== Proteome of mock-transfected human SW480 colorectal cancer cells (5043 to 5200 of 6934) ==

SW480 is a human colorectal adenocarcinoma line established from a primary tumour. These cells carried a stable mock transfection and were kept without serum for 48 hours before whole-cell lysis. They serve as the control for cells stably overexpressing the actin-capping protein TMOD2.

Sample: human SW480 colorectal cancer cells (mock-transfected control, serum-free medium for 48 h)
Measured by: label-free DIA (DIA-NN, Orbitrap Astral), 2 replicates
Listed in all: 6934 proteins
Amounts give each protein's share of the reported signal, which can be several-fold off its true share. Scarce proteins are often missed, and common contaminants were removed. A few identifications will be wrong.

{"symbol": "RAB3B", "accession": "P20337", "protein": "Ras-related protein Rab-3B", "amount (ppm)": 13}
{"symbol": "GDA", "accession": "Q9Y2T3", "protein": "Guanine deaminase", "amount (ppm)": 13}
{"symbol": "HDAC4", "accession": "P56524", "protein": "Histone deacetylase 4", "amount (ppm)": 13}
{"symbol": "COX15", "accession": "Q7KZN9", "protein": "Heme A synthase COX15", "amount (ppm)": 13}
{"symbol": "UVRAG", "accession": "Q9P2Y5", "protein": "UV radiation resistance-associated gene protein", "amount (ppm)": 13}
{"symbol": "ATP11A", "accession": "P98196", "protein": "Phospholipid-transporting ATPase IH", "amount (ppm)": 13}
{"symbol": "POGLUT3", "accession": "Q7Z4H8", "protein": "Protein O-glucosyltransferase 3", "amount (ppm)": 13}
{"symbol": "PAN3", "accession": "Q58A45", "protein": "PAN2-PAN3 deadenylation complex subunit PAN3", "amount (ppm)": 13}
{"symbol": "MAP4K5", "accession": "Q9Y4K4", "protein": "Mitogen-activated protein kinase kinase kinase kinase 5", "amount (ppm)": 13}
{"symbol": "LMCD1", "accession": "Q9NZU5", "protein": "LIM and cysteine-rich domains protein 1", "amount (ppm)": 13}
{"symbol": "KLK6", "accession": "Q92876", "protein": "Kallikrein-6", "amount (ppm)": 13}
{"symbol": "TIAM1", "accession": "Q13009", "protein": "Rho guanine nucleotide exchange factor TIAM1", "amount (ppm)": 13}
{"symbol": "BSPRY", "accession": "Q5W0U4", "protein": "B box and SPRY domain-containing protein", "amount (ppm)": 13}
{"symbol": "ABHD6", "accession": "Q9BV23", "protein": "Monoacylglycerol lipase ABHD6", "amount (ppm)": 13}
{"symbol": "POMGNT2", "accession": "Q8NAT1", "protein": "Protein O-linked-mannose beta-1,4-N-acetylglucosaminyltransferase 2", "amount (ppm)": 13}
{"symbol": "ARHGAP8", "accession": "P85298", "protein": "Rho GTPase-activating protein 8", "amount (ppm)": 13}
{"symbol": "ARHGEF11", "accession": "O15085", "protein": "Rho guanine nucleotide exchange factor 11", "amount (ppm)": 13}
{"symbol": "FNTB", "accession": "P49356", "protein": "Protein farnesyltransferase subunit beta", "amount (ppm)": 13}
{"symbol": "KLRG2", "accession": "A4D1S0", "protein": "Killer cell lectin-like receptor subfamily G member 2", "amount (ppm)": 13}
{"symbol": "MRPL30", "accession": "Q8TCC3", "protein": "Large ribosomal subunit protein uL30m", "amount (ppm)": 13}
{"symbol": "CHMP3", "accession": "Q9Y3E7", "protein": "Charged multivesicular body protein 3", "amount (ppm)": 13}
{"symbol": "ESS2", "accession": "Q96DF8", "protein": "Splicing factor ESS-2 homolog", "amount (ppm)": 13}
{"symbol": "RASSF7", "accession": "Q02833", "protein": "Ras association domain-containing protein 7", "amount (ppm)": 13}
{"symbol": "PEX16", "accession": "Q9Y5Y5", "protein": "Peroxisomal membrane protein PEX16", "amount (ppm)": 13}
{"symbol": "CTNNAL1", "accession": "Q9UBT7", "protein": "Alpha-catulin", "amount (ppm)": 13}
{"symbol": "SLC39A10", "accession": "Q9ULF5", "protein": "Zinc transporter ZIP10", "amount (ppm)": 13}
{"symbol": "INO80E", "accession": "Q8NBZ0", "protein": "INO80 complex subunit E", "amount (ppm)": 13}
{"symbol": "ANKMY2", "accession": "Q8IV38", "protein": "Ankyrin repeat and MYND domain-containing protein 2", "amount (ppm)": 13}
{"symbol": "HOOK2", "accession": "Q96ED9", "protein": "Protein Hook homolog 2", "amount (ppm)": 13}
{"symbol": "DDHD2", "accession": "O94830", "protein": "Triacylglycerol hydrolase DDHD2", "amount (ppm)": 13}
{"symbol": "TTC39C", "accession": "Q8N584", "protein": "Tetratricopeptide repeat protein 39C", "amount (ppm)": 13}
{"symbol": "EEF2K", "accession": "O00418", "protein": "Eukaryotic elongation factor 2 kinase", "amount (ppm)": 13}
{"symbol": "SKI", "accession": "P12755", "protein": "Ski oncogene", "amount (ppm)": 13}
{"symbol": "CCNT2", "accession": "O60583", "protein": "Cyclin-T2", "amount (ppm)": 13}
{"symbol": "ZFC3H1", "accession": "O60293", "protein": "Zinc finger C3H1 domain-containing protein", "amount (ppm)": 13}
{"symbol": "WDR91", "accession": "A4D1P6", "protein": "WD repeat-containing protein 91", "amount (ppm)": 13}
{"symbol": "COL18A1", "accession": "P39060", "protein": "Collagen alpha-1(XVIII) chain", "amount (ppm)": 13}
{"symbol": "CANT1", "accession": "Q8WVQ1", "protein": "Soluble calcium-activated nucleotidase 1", "amount (ppm)": 13}
{"symbol": "PRXL2B", "accession": "Q8TBF2", "protein": "Prostamide/prostaglandin F synthase", "amount (ppm)": 13}
{"symbol": "MX2", "accession": "P20592", "protein": "Interferon-induced GTP-binding protein Mx2", "amount (ppm)": 13}
{"symbol": "RAVER2", "accession": "Q9HCJ3", "protein": "Ribonucleoprotein PTB-binding 2", "amount (ppm)": 13}
{"symbol": "GDE1", "accession": "Q9NZC3", "protein": "Glycerophosphodiester phosphodiesterase 1", "amount (ppm)": 13}
{"symbol": "SMARCD1", "accession": "Q96GM5", "protein": "SWI/SNF-related matrix-associated actin-dependent regulator of chromatin subfamily D member 1", "amount (ppm)": 13}
{"symbol": "ANKS1A", "accession": "Q92625", "protein": "Ankyrin repeat and SAM domain-containing protein 1A", "amount (ppm)": 13}
{"symbol": "MTMR2", "accession": "Q13614", "protein": "Phosphatidylinositol-3,5-bisphosphate 3-phosphatase MTMR2", "amount (ppm)": 13}
{"symbol": "PDE4DIP", "accession": "Q5VU43", "protein": "Myomegalin", "amount (ppm)": 13}
{"symbol": "RAB3IL1", "accession": "Q8TBN0", "protein": "Guanine nucleotide exchange factor for Rab-3A", "amount (ppm)": 13}
{"symbol": "GPRIN1", "accession": "Q7Z2K8", "protein": "G protein-regulated inducer of neurite outgrowth 1", "amount (ppm)": 13}
{"symbol": "CCDC9B", "accession": "Q6ZUT6", "protein": "Coiled-coil domain-containing protein 9B", "amount (ppm)": 13}
{"symbol": "TMEM248", "accession": "Q9NWD8", "protein": "Transmembrane protein 248", "amount (ppm)": 13}
{"symbol": "A2ML1", "accession": "A8K2U0", "protein": "Alpha-2-macroglobulin-like protein 1", "amount (ppm)": 13}
{"symbol": "MRPS14", "accession": "O60783", "protein": "Small ribosomal subunit protein uS14m", "amount (ppm)": 13}
{"symbol": "CCDC117", "accession": "Q8IWD4", "protein": "Coiled-coil domain-containing protein 117", "amount (ppm)": 13}
{"symbol": "RRM2B", "accession": "Q7LG56", "protein": "Ribonucleoside-diphosphate reductase subunit M2 B", "amount (ppm)": 13}
{"symbol": "RPUSD3", "accession": "Q6P087", "protein": "Mitochondrial mRNA pseudouridine synthase RPUSD3", "amount (ppm)": 13}
{"symbol": "MIS18BP1", "accession": "Q6P0N0", "protein": "Mis18-binding protein 1", "amount (ppm)": 13}
{"symbol": "DUS1L", "accession": "Q6P1R4", "protein": "tRNA-dihydrouridine(16/17) synthase [NAD(P)(+)]-like", "amount (ppm)": 13}
{"symbol": "ASPM", "accession": "Q8IZT6", "protein": "Abnormal spindle-like microcephaly-associated protein", "amount (ppm)": 13}
{"symbol": "FCSK", "accession": "Q8N0W3", "protein": "L-fucose kinase", "amount (ppm)": 13}
{"symbol": "RRN3", "accession": "Q9NYV6", "protein": "RNA polymerase I-specific transcription initiation factor RRN3", "amount (ppm)": 13}
{"symbol": "PFKFB4", "accession": "Q16877", "protein": "6-phosphofructo-2-kinase/fructose-2,6-bisphosphatase 4", "amount (ppm)": 13}
{"symbol": "RBFOX2", "accession": "O43251", "protein": "RNA binding protein fox-1 homolog 2", "amount (ppm)": 13}
{"symbol": "ASRGL1", "accession": "Q7L266", "protein": "Isoaspartyl peptidase/L-asparaginase", "amount (ppm)": 13}
{"symbol": "DNAJA4", "accession": "Q8WW22", "protein": "DnaJ homolog subfamily A member 4", "amount (ppm)": 13}
{"symbol": "MYO19", "accession": "Q96H55", "protein": "Unconventional myosin-XIX", "amount (ppm)": 13}
{"symbol": "SCFD2", "accession": "Q8WU76", "protein": "Sec1 family domain-containing protein 2", "amount (ppm)": 13}
{"symbol": "MKKS", "accession": "Q9HB66", "protein": "Alternative protein MKKS", "amount (ppm)": 13}
{"symbol": "FMNL2", "accession": "Q96PY5", "protein": "Formin-like protein 2", "amount (ppm)": 13}
{"symbol": "PCDH1", "accession": "Q08174", "protein": "Protocadherin-1", "amount (ppm)": 13}
{"symbol": "CSNK1E", "accession": "P49674", "protein": "Casein kinase I isoform epsilon", "amount (ppm)": 13}
{"symbol": "CEP55", "accession": "Q53EZ4", "protein": "Centrosomal protein of 55 kDa", "amount (ppm)": 13}
{"symbol": "MICB", "accession": "Q29980", "protein": "MHC class I polypeptide-related sequence B", "amount (ppm)": 13}
{"symbol": "TRAF6", "accession": "Q9Y4K3", "protein": "TNF receptor-associated factor 6", "amount (ppm)": 13}
{"symbol": "CDH3", "accession": "P22223", "protein": "Cadherin-3", "amount (ppm)": 13}
{"symbol": "RBFA", "accession": "Q8N0V3", "protein": "Putative ribosome-binding factor A, mitochondrial", "amount (ppm)": 13}
{"symbol": "IGSF8", "accession": "Q969P0", "protein": "Immunoglobulin superfamily member 8", "amount (ppm)": 13}
{"symbol": "ITPKC", "accession": "Q96DU7", "protein": "Inositol-trisphosphate 3-kinase C", "amount (ppm)": 13}
{"symbol": "ARSA", "accession": "P15289", "protein": "Arylsulfatase A", "amount (ppm)": 12}
{"symbol": "KLC3", "accession": "Q6P597", "protein": "Kinesin light chain 3", "amount (ppm)": 12}
{"symbol": "FSD1", "accession": "Q9BTV5", "protein": "Fibronectin type III and SPRY domain-containing protein 1", "amount (ppm)": 12}
{"symbol": "COL6A1", "accession": "P12109", "protein": "Collagen alpha-1(VI) chain", "amount (ppm)": 12}
{"symbol": "OSGEPL1", "accession": "Q9H4B0", "protein": "tRNA N6-adenosine threonylcarbamoyltransferase, mitochondrial", "amount (ppm)": 12}
{"symbol": "PPIL3", "accession": "Q9H2H8", "protein": "Peptidyl-prolyl cis-trans isomerase-like 3", "amount (ppm)": 12}
{"symbol": "RASA1", "accession": "P20936", "protein": "Ras GTPase-activating protein 1", "amount (ppm)": 12}
{"symbol": "CRYBG3", "accession": "Q68DQ2", "protein": "Very large A-kinase anchor protein", "amount (ppm)": 12}
{"symbol": "ACTMAP", "accession": "Q5BKX5", "protein": "Actin maturation protease", "amount (ppm)": 12}
{"symbol": "GNPTG", "accession": "Q9UJJ9", "protein": "N-acetylglucosamine-1-phosphotransferase subunit gamma", "amount (ppm)": 12}
{"symbol": "AP4B1", "accession": "Q9Y6B7", "protein": "AP-4 complex subunit beta-1", "amount (ppm)": 12}
{"symbol": "PLD1", "accession": "Q13393", "protein": "Phospholipase D1", "amount (ppm)": 12}
{"symbol": "SHPRH", "accession": "Q149N8", "protein": "E3 ubiquitin-protein ligase SHPRH", "amount (ppm)": 12}
{"symbol": "C1orf52", "accession": "Q8N6N3", "protein": "UPF0690 protein C1orf52", "amount (ppm)": 12}
{"symbol": "SLC7A8", "accession": "Q9UHI5", "protein": "Large neutral amino acids transporter small subunit 2", "amount (ppm)": 12}
{"symbol": "NAT1", "accession": "P18440", "protein": "Arylamine N-acetyltransferase 1", "amount (ppm)": 12}
{"symbol": "SQLE", "accession": "Q14534", "protein": "Squalene monooxygenase", "amount (ppm)": 12}
{"symbol": "ZNFX1", "accession": "Q9P2E3", "protein": "NFX1-type zinc finger-containing protein 1", "amount (ppm)": 12}
{"symbol": "AMBRA1", "accession": "Q9C0C7", "protein": "Activating molecule in BECN1-regulated autophagy protein 1", "amount (ppm)": 12}
{"symbol": "CXXC1", "accession": "Q9P0U4", "protein": "CXXC-type zinc finger protein 1", "amount (ppm)": 12}
{"symbol": "DCAF15", "accession": "Q66K64", "protein": "DDB1- and CUL4-associated factor 15", "amount (ppm)": 12}
{"symbol": "PDF", "accession": "Q9HBH1", "protein": "Peptide deformylase, mitochondrial", "amount (ppm)": 12}
{"symbol": "LRP8", "accession": "Q14114", "protein": "Low-density lipoprotein receptor-related protein 8", "amount (ppm)": 12}
{"symbol": "NEURL4", "accession": "Q96JN8", "protein": "Neuralized-like protein 4", "amount (ppm)": 12}
{"symbol": "RAB4B", "accession": "P61018", "protein": "Ras-related protein Rab-4B", "amount (ppm)": 12}
{"symbol": "ARHGAP29", "accession": "Q52LW3", "protein": "Rho GTPase-activating protein 29", "amount (ppm)": 12}
{"symbol": "IP6K1", "accession": "Q92551", "protein": "Inositol hexakisphosphate kinase 1", "amount (ppm)": 12}
{"symbol": "DCAF10", "accession": "Q5QP82", "protein": "DDB1- and CUL4-associated factor 10", "amount (ppm)": 12}
{"symbol": "MYORG", "accession": "Q6NSJ0", "protein": "Myogenesis-regulating glycosidase", "amount (ppm)": 12}
{"symbol": "NDUFAF5", "accession": "Q5TEU4", "protein": "Arginine-hydroxylase NDUFAF5, mitochondrial", "amount (ppm)": 12}
{"symbol": "SYNRG", "accession": "Q9UMZ2", "protein": "Synergin gamma", "amount (ppm)": 12}
{"symbol": "INO80", "accession": "Q9ULG1", "protein": "Chromatin-remodeling ATPase INO80", "amount (ppm)": 12}
{"symbol": "CDC42EP3", "accession": "Q9UKI2", "protein": "Cdc42 effector protein 3", "amount (ppm)": 12}
{"symbol": "AP3S1", "accession": "Q92572", "protein": "AP-3 complex subunit sigma-1", "amount (ppm)": 12}
{"symbol": "MAN2B2", "accession": "Q9Y2E5", "protein": "Epididymis-specific alpha-mannosidase", "amount (ppm)": 12}
{"symbol": "NAV2", "accession": "Q8IVL1", "protein": "Neuron navigator 2", "amount (ppm)": 12}
{"symbol": "CIAO3", "accession": "Q9H6Q4", "protein": "Cytosolic iron-sulfur assembly component 3", "amount (ppm)": 12}
{"symbol": "ARMH3", "accession": "Q5T2E6", "protein": "Armadillo-like helical domain-containing protein 3", "amount (ppm)": 12}
{"symbol": "FASTKD1", "accession": "Q53R41", "protein": "FAST kinase domain-containing protein 1, mitochondrial", "amount (ppm)": 12}
{"symbol": "SLC9A6", "accession": "Q92581", "protein": "Sodium/hydrogen exchanger 6", "amount (ppm)": 12}
{"symbol": "MICALL2", "accession": "Q8IY33", "protein": "MICAL-like protein 2", "amount (ppm)": 12}
{"symbol": "PHLDA2", "accession": "Q53GA4", "protein": "Pleckstrin homology-like domain family A member 2", "amount (ppm)": 12}
{"symbol": "TSEN2", "accession": "Q8NCE0", "protein": "tRNA-splicing endonuclease subunit Sen2", "amount (ppm)": 12}
{"symbol": "ARRB2", "accession": "P32121", "protein": "Beta-arrestin-2", "amount (ppm)": 12}
{"symbol": "YEATS2", "accession": "Q9ULM3", "protein": "YEATS domain-containing protein 2", "amount (ppm)": 12}
{"symbol": "RAD54L", "accession": "Q92698", "protein": "DNA repair and recombination protein RAD54-like", "amount (ppm)": 12}
{"symbol": "PHC3", "accession": "Q8NDX5", "protein": "Polyhomeotic-like protein 3", "amount (ppm)": 12}
{"symbol": "MAPRE3", "accession": "Q9UPY8", "protein": "Microtubule-associated protein RP/EB family member 3", "amount (ppm)": 12}
{"symbol": "GPATCH1", "accession": "Q9BRR8", "protein": "G patch domain-containing protein 1", "amount (ppm)": 12}
{"symbol": "NCOA6", "accession": "Q14686", "protein": "Nuclear receptor coactivator 6", "amount (ppm)": 12}
{"symbol": "TAGLN", "accession": "Q01995", "protein": "Transgelin", "amount (ppm)": 12}
{"symbol": "BRAP", "accession": "Q7Z569", "protein": "BRCA1-associated protein", "amount (ppm)": 12}
{"symbol": "GOSR2", "accession": "O14653", "protein": "Golgi SNAP receptor complex member 2", "amount (ppm)": 12}
{"symbol": "ACBD5", "accession": "Q5T8D3", "protein": "Acyl-CoA-binding domain-containing protein 5", "amount (ppm)": 12}
{"symbol": "BLOC1S4", "accession": "Q9NUP1", "protein": "Biogenesis of lysosome-related organelles complex 1 subunit 4", "amount (ppm)": 12}
{"symbol": "PRMT7", "accession": "Q9NVM4", "protein": "Protein arginine N-methyltransferase 7", "amount (ppm)": 12}
{"symbol": "NFU1", "accession": "Q9UMS0", "protein": "NFU1 iron-sulfur cluster scaffold homolog, mitochondrial", "amount (ppm)": 12}
{"symbol": "BTD", "accession": "P43251", "protein": "Biotinidase", "amount (ppm)": 12}
{"symbol": "KIF21A", "accession": "Q7Z4S6", "protein": "Kinesin-like protein KIF21A", "amount (ppm)": 12}
{"symbol": "TMUB2", "accession": "Q71RG4", "protein": "Transmembrane and ubiquitin-like domain-containing protein 2", "amount (ppm)": 12}
{"symbol": "DCAF11", "accession": "Q8TEB1", "protein": "DDB1- and CUL4-associated factor 11", "amount (ppm)": 12}
{"symbol": "ZNF511", "accession": "Q8NB15", "protein": "Zinc finger protein 511", "amount (ppm)": 12}
{"symbol": "TMEM59", "accession": "Q9BXS4", "protein": "Transmembrane protein 59", "amount (ppm)": 12}
{"symbol": "TOP2B", "accession": "Q02880", "protein": "DNA topoisomerase 2-beta", "amount (ppm)": 12}
{"symbol": "TTC14", "accession": "Q96N46", "protein": "Tetratricopeptide repeat protein 14", "amount (ppm)": 12}
{"symbol": "NF1", "accession": "P21359", "protein": "Neurofibromin", "amount (ppm)": 12}
{"symbol": "RABGAP1L", "accession": "Q5R372", "protein": "Rab GTPase-activating protein 1-like", "amount (ppm)": 12}
{"symbol": "SGF29", "accession": "Q96ES7", "protein": "SAGA-associated factor 29", "amount (ppm)": 12}
{"symbol": "CHM", "accession": "P24386", "protein": "Rab proteins geranylgeranyltransferase component A 1", "amount (ppm)": 12}
{"symbol": "SHANK2", "accession": "Q9UPX8", "protein": "SH3 and multiple ankyrin repeat domains protein 2", "amount (ppm)": 12}
{"symbol": "ARHGAP45", "accession": "Q92619", "protein": "Rho GTPase-activating protein 45", "amount (ppm)": 12}
{"symbol": "KAT5", "accession": "Q92993", "protein": "Histone acetyltransferase KAT5", "amount (ppm)": 12}
{"symbol": "CEP44", "accession": "Q9C0F1", "protein": "Centrosomal protein of 44 kDa", "amount (ppm)": 12}
{"symbol": "DENND1A", "accession": "Q8TEH3", "protein": "DENN domain-containing protein 1A", "amount (ppm)": 12}
{"symbol": "UBXN6", "accession": "Q9BZV1", "protein": "UBX domain-containing protein 6", "amount (ppm)": 12}
{"symbol": "PHACTR4", "accession": "Q8IZ21", "protein": "Phosphatase and actin regulator 4", "amount (ppm)": 12}
{"symbol": "ARHGAP5", "accession": "Q13017", "protein": "Rho GTPase-activating protein 5", "amount (ppm)": 12}
{"symbol": "MCRIP1", "accession": "C9JLW8", "protein": "Mapk-regulated corepressor-interacting protein 1", "amount (ppm)": 12}
{"symbol": "DVL3", "accession": "Q92997", "protein": "Segment polarity protein dishevelled homolog DVL-3", "amount (ppm)": 12}
{"symbol": "LDLRAP1", "accession": "Q5SW96", "protein": "Low density lipoprotein receptor adapter protein 1", "amount (ppm)": 12}
{"symbol": "OFD1", "accession": "O75665", "protein": "Centriole and centriolar satellite protein OFD1", "amount (ppm)": 12}